Title: Polar metabolites in mouse lung compared with heart

Lungs and hearts were collected from the same untreated young adult mice of a mixed C57BL/6J;129/SvJ background and profiled for polar metabolites by hydrophilic interaction LC-MS. The comparison sets a largely epithelial, highly vascular organ against an oxidative muscle.

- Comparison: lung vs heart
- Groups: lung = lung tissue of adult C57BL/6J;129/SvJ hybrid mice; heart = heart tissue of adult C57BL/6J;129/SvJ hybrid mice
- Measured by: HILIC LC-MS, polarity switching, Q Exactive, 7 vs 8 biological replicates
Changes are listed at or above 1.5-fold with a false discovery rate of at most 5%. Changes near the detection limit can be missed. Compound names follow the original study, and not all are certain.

Of 200 compounds tested, 74 were higher and 63 lower in “lung” than in “heart”.

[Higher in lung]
name	fold	consistent replicates	q
beta-Citrylglutamic acid	17×	7/7	3e-06
Glycerophosphocholine	17×	7/7	9e-14
4-Hydroxyphenylpyruvic acid	11×	7/7	1e-05
N-Acetylneuraminic acid	10×	7/7	4e-10
Guanidinosuccinic acid	9.9×	7/7	6e-05
Glucuronic acid	9.3×	7/7	6e-09
Glycerophosphoethanolamine	8.2×	7/7	4e-13
Glycine	7.6×	7/7	1e-12
gamma-Glutamylglycine	6.7×	7/7	1e-07
Aminoadipic acid	6.5×	7/7	2e-09
Ophthalmic acid	5.7×	7/7	1e-07
Kynurenine	5.6×	7/7	5e-05
gamma-Glutamylphenylalanine	5.5×	7/7	1e-07
epsilon-(gamma-Glutamyl)lysine	5.1×	7/7	1e-06
gamma-Glutamylglutamic acid	4.9×	7/7	0.001
gamma-Glutamylglutamine	4.9×	7/7	2e-07
N-Carbamoylaspartic acid	4.7×	7/7	4e-09
Sarcosine	4.5×	7/7	0.0001
Hexanoylglutamine	4.2×	7/7	2e-06
Cystathionine	4.2×	7/7	0.002
Orotidine	4.2×	7/7	5e-10
Phosphoethanolamine	4.2×	7/7	5e-11
N6-Acetyllysine	4×	7/7	3e-10
Sedoheptulose 7-phosphate	4×	7/7	1e-07
AICAR	4×	7/7	4e-06
N-Acetylarginine	4×	7/7	4e-07
N-Formylkynurenine	3.7×	7/7	2e-05
Betaine	3.4×	7/7	3e-10
Kynurenic acid	3.1×	6/7	0.01
CMP	2.9×	7/7	5e-06
Uric acid	2.9×	7/7	2e-07
N-Acetylhistidine	2.7×	7/7	9e-07
Glutathione disulfide	2.7×	7/7	3e-08
gamma-Glutamylvaline	2.7×	7/7	6e-07
N-Acetylhexosamine	2.6×	7/7	8e-06
N-Acetylglutamic acid	2.5×	7/7	3e-05
N-Acetylmethionine	2.4×	7/7	6e-06
UMP	2.4×	7/7	3e-05
Indole-3-pyruvic acid	2.4×	6/7	0.04
Ornithine	2.3×	7/7	6e-06
Glutarylcarnitine	2.2×	7/7	9e-05
Homocysteine	2.2×	7/7	0.0003
Orotic acid	2.2×	7/7	1e-05
Glucose	2.2×	7/7	6e-06
N-Acetylserine	2.2×	7/7	6e-07
Gluconic acid	2.2×	7/7	2e-07
N-Acetylphenylalanine	2.1×	6/7	0.001
S-Adenosylhomocysteine	2.1×	7/7	0.002
4-Hydroxyproline	2.1×	7/7	2e-05
Phosphocholine	2×	7/7	6e-08
Aconitic acid	2×	7/7	0.0002
4-Guanidinobutanoic acid	1.9×	7/7	0.002
Choline	1.9×	7/7	2e-05
5-Aminovaleric acid	1.9×	7/7	0.0002
Methionine sulfoxide	1.9×	7/7	0.0006
Glycerophosphoglycerol	1.8×	7/7	1e-05
S-Adenosylmethionine	1.8×	7/7	1e-06
S-Succinylglutathione	1.8×	7/7	0.0005
CMP-N-acetylneuraminic acid	1.7×	7/7	5e-05
Carnitine	1.7×	7/7	5e-05
GDP-glucose	1.7×	7/7	5e-05
Glycerophosphoinositol	1.7×	7/7	9e-05
N6,N6,N6-Trimethyllysine	1.7×	7/7	0.001
Hexanoylglycine	1.7×	7/7	0.02
cAMP	1.6×	6/7	0.001
UDP-N-acetylglucosamine	1.6×	7/7	0.0005
S-(2-Succinyl)cysteine	1.6×	7/7	0.001
Homocitrulline	1.6×	7/7	0.0003
Indoxyl sulfate	1.6×	6/7	0.03
N-Acetylglutamine	1.6×	7/7	0.002
GMP	1.6×	6/7	0.005
Hippuric acid	1.6×	7/7	0.002
Cysteinylglycine	1.5×	6/7	0.003
UDP-glucose	1.5×	7/7	0.003

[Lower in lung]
metabolite	fold	consistent replicates	q
NADH	39×	7/7	1e-09
CAR 16:2	26×	7/7	5e-11
Succinyladenosine	24×	7/7	1e-08
Succinylcarnitine or Methylmalonylcarnitine	22×	7/7	8e-14
CAR 18:2	22×	7/7	1e-10
Adenosine	19×	7/7	1e-12
CAR 18:0	12×	7/7	4e-13
CAR 14:2	12×	7/7	3e-09
CAR 18:1;OH	12×	7/7	3e-09
CAR 18:1	11×	7/7	1e-10
Succinic acid	10×	7/7	4e-10
CAR 16:2;OH	10×	7/7	5e-09
CAR 16:1	10×	7/7	3e-09
Acetyl-CoA	9.6×	7/7	9e-10
Glycerol 3-phosphate	8.7×	7/7	6e-11
CAR 16:0;OH	8.5×	7/7	3e-08
CAR 4:0;OH	8×	7/7	4e-08
CAR 16:1;OH	7.8×	7/7	1e-07
Cyclic ADP-ribose	7.8×	7/7	2e-07
gamma-Glutamylproline	7.8×	7/7	3e-12
NAD+	7.8×	7/7	1e-07
CAR 3:0;DC	7×	7/7	1e-12
Uridine	6.3×	7/7	2e-09
CAR 14:1	6.1×	7/7	1e-08
CAR 14:0	5.8×	7/7	7e-08
Pantothenic acid	5.7×	7/7	4e-09
CAR 16:0	5.2×	7/7	1e-08
Homoarginine	5.1×	7/7	1e-06
ADP	4.9×	7/7	7e-06
Adenine	4.9×	7/7	1e-10
XMP	4.8×	7/7	3e-08
Creatine	4.8×	7/7	4e-13
FAD	4.8×	7/7	9e-10
Inosine	4.6×	7/7	3e-05
NADPH	4.4×	7/7	4e-05
CDP-choline	4.3×	7/7	1e-07
dTMP	4.1×	7/7	0.0005
Lactic acid	4×	7/7	1e-07
CoA	3.8×	7/7	3e-06
Guanosine	3.6×	6/7	0.0005
Dihydroorotic acid	3.5×	7/7	1e-07
Carnosine	3.4×	7/7	1e-05
ATP	3.1×	7/7	0.01
Adenylosuccinic acid	3×	7/7	3e-05
CAR 14:1;OH	2.8×	7/7	9e-05
Cytidine	2.8×	7/7	2e-06
Glutamine	2.7×	7/7	3e-08
4-Hydroxyphenyllactic acid	2.3×	7/7	6e-05
Taurine	2.1×	7/7	3e-09
Arginine	2.1×	7/7	2e-06
Citrulline	2.1×	7/7	1e-07
AMP	2.1×	7/7	2e-07
Histidine	2×	7/7	7e-07
Lysine	2×	7/7	6e-06
Pentose phosphate	1.9×	7/7	0.002
Asparagine	1.9×	7/7	4e-06
Alanine	1.7×	7/7	6e-06
CAR 3:0	1.7×	7/7	0.0003
N-Acetylasparagine	1.7×	7/7	0.0004
CAR 4:0	1.6×	7/7	0.0004
3-Hydroxytrimethyllysine	1.6×	6/7	0.004
IMP	1.6×	7/7	0.01
Pyroglutamic acid	1.6×	6/7	0.03

Heart shows much higher long-chain acylcarnitines, succinic acid, NADH and adenosine, in line with its high mitochondrial fatty acid oxidation. Lung is higher in glycerophosphocholine, glycerophosphoethanolamine and glycine. Lung tissue contains a lot of blood, which contributes to its side of the comparison.